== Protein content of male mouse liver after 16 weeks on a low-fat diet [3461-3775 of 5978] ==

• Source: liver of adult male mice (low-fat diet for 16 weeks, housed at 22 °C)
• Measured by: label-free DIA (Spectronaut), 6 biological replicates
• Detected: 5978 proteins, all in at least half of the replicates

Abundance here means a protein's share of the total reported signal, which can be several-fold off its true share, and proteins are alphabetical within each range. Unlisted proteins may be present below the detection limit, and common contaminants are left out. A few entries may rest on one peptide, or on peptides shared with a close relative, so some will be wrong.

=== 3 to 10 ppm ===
• Abca8b
• Abcb6
• Abhd5
• Abi1
• Ablim1
• Acot3
• Adam10
• Add3
• Ago1
• Akr1b8
• Akt2
• Alg9
• Ank1
• Ankrd17
• Apcs
• Appl1
• Arap1
• Arih1
• Arsa
• Asrgl1
• Atg12
• Atg16l1
• Atp6v1h
• Bag5
• Bak1
• Bcap29
• Bcas2
• Bloc1s1
• Brap
• Bzw2
• C1d
• C9
• Camk2g
• Carnmt1
• Casp6
• Cav1
• Cavin1
• Ccdc22
• Ccdc43
• Cdc73
• Cdh13
• Cdk2ap1
• Cdk6
• Cdkn2c
• Cebpzos
• Chid1
• Chka
• Ciao2a
• Cirbp
• Cmtm7
• Col5a1
• Commd4
• Commd6
• Cpsf1
• Cpsf6
• Crygn
• Cstf1
• Cstf2t
• Ctbs
• Ctdsp1
• Ctif
• Cybb
• Cybc1
• Dctn4
• Ddx21
• Diablo
• Dipk2a
• Dnajb1
• Dnajb12
• Dnajc1
• Dnajc10
• Dnajc7
• Dpy30
• Dsc2
• Dynlt3
• Ears2
• Eif2ak2
• Elmo3
• Elmod2
• Elp1
• Elp3
• Emd
• Ensa
• Entpd1
• Epb41l2
• Epha2
• Eps15l1
• Ercc2
• Ergic3
• Exoc1
• Exoc3
• Exoc5
• Exosc2
• Fam114a2
• Fam120c
• Fam228a
• Fbxo21
• Fcsk
• Fmnl3
• Fscn1
• Galnt2
• Ganc
• Gapvd1
• Gatb
• Gde1
• Gigyf2
• Glg1
• Glyr1
• Gmfg
• Gpc4
• Grwd1
• Gtpbp4
• Hcls1
• Herc4
• Hnrnpll
• Hook3
• Hpgd
• Hs1bp3
• Hspbp1
• Htatsf1
• Huwe1
• Igfals
• Igfbp7
• Ilf3
• Inpp5d
• Insig2
• Ipo4
• Isca1
• Itgb3
• Ivns1abp
• Klc4
• Kmt2a
• Kpna2
• Lancl2
• Lbr
• Lgalsl
• Lpin1
• Lpin2
• Lrat
• Lrrfip1
• Luc7l3
• Man1a2
• Maoa
• Map1s
• Map7
• Mapkapk2
• Mcur1
• Med24
• Mipep
• Mon2
• Mpo
• Mrfap1
• Mrpl35
• Mrpl42
• Mrpl48
• Mrpl51
• Mrps9
• Msrb3
• Mtm1
• Mtmr12
• Myh11
• Naa30
• Naa35
• Ncbp2
• Ndrg3
• Ndufaf6
• Ndufaf7
• Nfyc
• Niban1
• Nifk
• Ninj1
• Nlrx1
• Nop16
• Nub1
• Nudcd1
• Nudt3
• Nudt9
• Nup155
• Nup160
• Nup93
• Nup98
• Oard1
• Oga
• Osbpl8
• Otud6b
• Pdcl3
• Pdzd11
• Pfdn6
• Pgpep1
• Phactr4
• Pi4k2a
• Pid1
• Pik3c3
• Pik3r1
• Pitpnc1
• Pla2g15
• Plpp1
• Pnpla2
• Polb
• Polr2c
• Polr2e
• Ppfibp2
• Ppih
• Ppip5k2
• Ppp1r12a
• Ppp3cb
• Ppp6r1
• Prkaa1
• Prkaca
• Prpf4
• Prpf40a
• Prune1
• Psmg1
• Pspc1
• Ptbp2
• Pten
• Ptgis
• Ptk2b
• Ptprf
• Q80WR5 UPF0688 protein C1orf174 homolog
• Rab17
• Ranbp9
• Rbpms2
• Rcn1
• Rdh11
• Rdh13
• Rheb
• Rint1
• Riok3
• Rmc1
• Rnase4
• Rnf13
• Rnf14
• Rnf213
• Rnmt
• Rpa2
• Rps6ka3
• Sars2
• Scyl2
• Sdhaf1
• Seh1l
• Septin8
• Sgk2
• Sh3gl1
• Sh3glb2
• Slc10a5
• Slc25a17
• Slc30a1
• Slc3a2
• Slc43a2
• Slco1a4
• Slu7
• Smarca4
• Smarcb1
• Snap29
• Sntb2
• Sorbs3
• Srpk2
• St3gal1
• St3gal4
• St3gal5
• Stab2
• Stat5a
• Stau2
• Stk24
• Stk38
• Strip1
• Strn
• Taok1
• Tapt1
• Tatdn1
• Tbc1d20
• Tex2
• Tfcp2
• Thop1
• Timm29
• Tjp1
• Tjp3
• Tk2
• Tln2
• Tmem106b
• Tmem115
• Tmem168
• Tmx3
• Tom1
• Top2a
• Tor1a
• Trappc2
• Trim14
• Trir
• Ttc1
• Tysnd1
• Uba6
• Ubap2
• Ube2g1
• Ube4b
• Ubxn6
• Unc45a
• Usp20
• Vars2
• Vps33a
• Vps35l
• Vps4a
• Wdr77
• Xpot
• Xrcc6
• Xrn1
• Yif1b
• Yipf3
• Ythdf1
• Zc3h15
• Zcchc24
• Zfyve1
• Zfyve21
• Zmiz1